L-lactate dehydrogenase A chain (LDHA) in Gallus gallus [P00340]

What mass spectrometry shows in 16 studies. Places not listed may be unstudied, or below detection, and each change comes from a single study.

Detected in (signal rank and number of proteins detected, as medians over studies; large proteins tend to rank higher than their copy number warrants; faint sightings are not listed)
• DF-1 cells  no. 15 of 2800 (1 study)
• DF-1 cells (Gallus gallus with Infectious bursal disease virus)  no. 16 of 2900 (1 study)
• DT40 cells  no. 64 of 5100 (2 studies, 59 to 68)
• breast muscle  no. 33 of 840 (2 studies, 11 to 55)
• brain  no. 140 of 6300 (1 study)
• upper beak epithelium  no. 96 of 1500 (1 study)
• egg tooth  no. 95 of 1400 (1 study)
• embryonic fibroblasts  no. 130 of 2300 (1 study)
• blood plasma  no. 75 of 660 (1 study)
• chondrogenic micromass culture  no. 300 of 5900 (1 study)
• bursa of Fabricius (Gallus gallus with Reticuloendotheliosis virus)  no. 330 of 5600 (1 study)
• liver  no. 420 of 3300 (2 studies, 92 to 760)
• midbrain  no. 1200 of 5800 (1 study)
• skeletal muscle  no. 590 of 1000 (1 study)

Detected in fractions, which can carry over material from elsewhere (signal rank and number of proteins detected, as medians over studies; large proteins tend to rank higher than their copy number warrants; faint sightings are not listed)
• pectoralis major muscle, sarcoplasmic reticulum  no. 6 of 1700 (1 study)
• DT40 cells, chromatin  no. 540 of 4200 (1 study)

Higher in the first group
• day 15 vs day 1 of chondrogenic culture [chondrogenic micromass cultures from chicken embryonic limb bud chondroprogenitor cells]: 32-fold (n=3)
• day 6 vs day 1 of chondrogenic culture [chondrogenic micromass cultures from chicken embryonic limb bud chondroprogenitor cells]: 7.8-fold (n=3)

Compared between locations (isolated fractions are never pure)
• migrasomes (collagen) vs cell body [Gallus gallus embryo cells]: 2-fold lower (n=3)
• migrasomes (trypsin) vs cell body [Gallus gallus embryo cells]: 2-fold lower (n=2)